## Cycs – Cytochrome c, somatic, Rattus norvegicus

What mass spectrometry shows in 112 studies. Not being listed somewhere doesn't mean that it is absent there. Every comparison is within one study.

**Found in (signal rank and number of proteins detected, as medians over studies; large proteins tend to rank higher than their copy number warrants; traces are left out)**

• atrial cardiomyocytes	#21 of 4400 (1 study)
• kidney	#36 of 4000 (6 studies, 7 to 220)
• right ventricle	#45 of 3200 (2 studies, 44 to 46)
• frontal cortex	#61 of 5800 (2 studies, 19 to 100)
• left ventricle	#61 of 5400 (1 study)
• cerebral cortex	#69 of 3900 (1 study)
• heart left ventricle	#67 of 3300 (5 studies, 31 to 260)
• heart	#54 of 2100 (14 studies, middle half 36 to 86)
• left atrium	#91 of 5600 (1 study)
• muscle	#48 of 1400 (1 study)
• heart ventricle	#59 of 2100 (1 study)
• right atrium	#100 of 5700 (1 study)
• hippocampus	#120 of 4400 (9 studies, middle half 92 to 290)
• spinal cord	#140 of 5500 (4 studies, 130 to 150)
• plantaris muscle	#61 of 1100 (1 study)
• primary hepatocytes	#87 of 2200 (1 study)
• cerebellum molecular layer	#150 of 5100 (1 study)
• brain	#120 of 3200 (7 studies, 65 to 390)
• neocortex	#130 of 3300 (1 study)
• cerebellar white matter	#160 of 4900 (1 study)
• cardiomyocytes	#160 of 3500 (4 studies, 34 to 350)
• submandibular gland	#200 of 4700 (1 study)
• skeletal muscle	#160 of 2600 (2 studies, 36 to 290)
• lateral septum	#210 of 3800 (1 study)
• Sertoli cells	#240 of 4400 (1 study)
• spinal dorsal horn	#150 of 1700 (1 study)
• cultured neuronal cells	#290 of 6300 (1 study)
• tibialis anterior muscle	#93 of 640 (1 study)
• medial amygdala	#250 of 4500 (1 study)
• liver	#210 of 2900 (12 studies, middle half 160 to 330)
• thymus	#240 of 3800 (1 study)
• ependymal cells	#130 of 1100 (1 study)
• oligodendrocyte precursor cells	#240 of 3400 (1 study)
• testis	#270 of 3000 (4 studies, 210 to 670)
• spleen	#270 of 2600 (1 study)
• bone marrow mesenchymal stromal cells	#450 of 7300 (1 study)
• colon	#230 of 1800 (1 study)
• gastrocnemius muscle	#110 of 400 (1 study)
• retina	#140 of 690 (1 study)
• INS-1 832/13 cells	#330 of 3200 (1 study)
• INS-1E cells	#510 of 6300 (2 studies, 170 to 840)
• trigeminal ganglion	#470 of 4800 (1 study)
• astrocytes	#340 of 2200 (2 studies, 280 to 410)
• neurointermediate lobe of pituitary	#630 of 7400 (2 studies)
• visual cortex	#320 of 1900 (1 study)
• ovary	#370 of 2400 (1 study)
• primitive heart tube	#660 of 7100 (1 study)
• prostate	#500 of 3900 (1 study)
• lung	#570 of 5100 (3 studies, 470 to 800)
• cardiomyocyte-neuron co-culture	#430 of 2500 (1 study)
• nucleus accumbens	#750 of 5900 (2 studies, 230 to 1300)
• cochlea	#450 of 2000 (1 study)
• PC12 cells	#700 of 3700 (2 studies, 590 to 810)
• NR8383 macrophages	#430 of 1300 (1 study)
• heart primordium	#1000 of 7200 (1 study)
• NR8383 cells	#740 of 3700 (2 studies, 460 to 1000)
• C6 cells	#410 of 1100 (2 studies, 140 to 680)
• medial prefrontal cortex	#860 of 4500 (1 study)
• cortical neurons	#870 of 4700 (1 study)
• bronchoalveolar lavage fluid	#320 of 470 (1 study)
• spermatocytes	#970 of 4300 (1 study)
• INS-1 cells	#1300 of 5000 (1 study)
• cardiac fibroblasts	#1000 of 2800 (1 study)
• RCS cells	#1100 of 3400 (1 study)
• spermatids	#1400 of 4200 (1 study)

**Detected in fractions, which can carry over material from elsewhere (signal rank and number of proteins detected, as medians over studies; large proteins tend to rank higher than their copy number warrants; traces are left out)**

• INS-1E cells, membranes	#30 of 9300 (1 study)
• kidney, mitochondria	#16 of 810 (1 study)
• frontal cortex, synaptosomes	#65 of 6700 (1 study)
• outer renal cortex, depleted of abundant proteins	#40 of 1500 (1 study)
• juxtamedullary renal cortex, depleted of abundant proteins	#52 of 1500 (1 study)
• liver, microsomes	#120 of 5400 (1 study)
• right ventricle, mitochondria	#110 of 2500 (1 study)
• striatum, membranes	#150 of 2400 (1 study)
• hippocampus, synaptoneurosomes	#230 of 3800 (1 study)
• heart, mitochondria	#110 of 790 (1 study)
• prefrontal cortex, synaptosol	#180 of 850 (1 study)
• brain, synaptic vesicles	#410 of 3200 (1 study)
• cardiomyocytes, membranes and myofilaments	#320 of 1500 (1 study)
• cultured neurons, membranes	#410 of 2300 (1 study)
• cultured neuronal cells, culture medium	#570 of 2900 (1 study)
• INS-1E cells, nucleus	#1400 of 9300 (1 study)

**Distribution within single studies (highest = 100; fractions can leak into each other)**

• right ventricle 100, left ventricle 73, left atrium 37, right atrium 34
• heart 100, skeletal muscle 43, kidney 32, liver 16, down to lung 2
• kidney 100, skeletal muscle 57, testis 21, lung 16
• kidney 100, brain 43, liver 35, testis 13
• fractions of INS-1E cells: membranes 100, whole 32, nucleus 4, cytoplasm 1

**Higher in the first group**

• rat PC12 cells (total cell lysate); ATG5 knockout vs wild type: 1.9-fold (n=3)
• rat RCS chondrosarcoma cells; Torin1 vs untreated, Fam134a/b/c triple knockout: 1.7-fold (n=4)
• rat RCS chondrosarcoma cells; Torin1 vs untreated, Tex264 knockout: 1.5-fold (n=4)

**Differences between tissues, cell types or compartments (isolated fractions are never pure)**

• Rattus norvegicus; C6 glioma cells vs astrocytes: 2-fold higher (n=11)
• Rattus norvegicus; cardiac fibroblasts vs cardiomyocytes: 6.7-fold lower (n=3)
• femoral bone tissue of rats; defect callus with scaffold vs contralateral bone, diabetic rats, 21 days: 2.6-fold higher (n=4)
• Rattus norvegicus INS-1E cells; cytoplasm vs total lysate: 50-fold lower (n=3)
• Rattus norvegicus INS-1E cells; membrane fraction vs total lysate: 2.4-fold higher (n=3)
• Rattus norvegicus INS-1E cells; nucleus vs total lysate: 7.4-fold lower (n=3)
• Rattus norvegicus; kidney vs lung: 20-fold higher (n=8, technical repeats)
• Rattus norvegicus; kidney vs liver: 2.6-fold higher (n=3)
• heart tissue of rats; left atrium vs left ventricle: 2-fold lower (n=3)
• Rattus norvegicus; lung vs kidney: 6.5-fold lower (n=4)
• Rattus norvegicus; skeletal muscle vs liver, both fresh frozen: 7.8-fold higher (n=4)
• heart tissue of rats; right atrium vs right ventricle: 2.9-fold lower (n=3)
• Rattus norvegicus; leg muscle vs kidney: 1.6-fold lower (n=4)
• Rattus norvegicus; testis vs liver, both fresh frozen: 2.5-fold lower (n=4)
• Rattus norvegicus; testis vs kidney: 4.6-fold lower (n=4)
• Rattus norvegicus; testis vs liver: 2.8-fold lower (n=3)